**NEK9 – NIMA related kinase 9, Sus scrofa [F1S2Q4]**

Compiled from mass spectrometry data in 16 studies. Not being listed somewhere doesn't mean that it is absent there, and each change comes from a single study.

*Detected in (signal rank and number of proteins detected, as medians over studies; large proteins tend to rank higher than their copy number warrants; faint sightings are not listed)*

  artery  rank 940 of 2100 (1 study)
  lung  rank 1800 of 6100 (1 study)
  left atrium  rank 1900 of 5200 (1 study)
  left ventricle  rank 1800 of 5000 (1 study)
  right ventricle  rank 1900 of 5000 (1 study)
  right atrium  rank 2000 of 5200 (1 study)
  peripheral blood mononuclear cells  rank 1600 of 2800 (1 study)
  granulosa cells  rank 2000 of 4300 (1 study)
  lung  rank 1700 of 2800 (2 studies, 610 to 2700)
  pancreas  rank 2500 of 6500 (2 studies, 2500 to 2600)
  longissimus dorsi muscle  rank 2300 of 5100 (1 study)
  skeletal muscle  rank 1800 of 3000 (1 study)
  endometrium  rank 2400 of 5100 (1 study)
  pancreatic ductal organoids  rank 3100 of 8300 (1 study)
  liver  rank 2800 of 5600 (1 study)
  caudate nucleus  rank 3400 of 5100 (1 study)
  anterior pituitary cells  rank 4100 of 6400 (1 study)

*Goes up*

  6 months vs 0 months old, small-body Lijiang pigs [longissimus dorsi muscle of small-body Lijiang pigs]: 1.6x (n=3)